**NAD(P)(+)--arginine ADP-ribosyltransferase (ART3), Macaca mulatta**

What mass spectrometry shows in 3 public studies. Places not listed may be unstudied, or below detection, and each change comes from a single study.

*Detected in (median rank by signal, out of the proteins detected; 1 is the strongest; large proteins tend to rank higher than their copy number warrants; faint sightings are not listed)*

  femoral artery  #160 of 3500 (1 study)
  seminal plasma  #350 of 1600 (1 study)
  cerebrospinal fluid  #450 of 750 (1 study)
  skeletal muscle  #1400 of 2000 (1 study)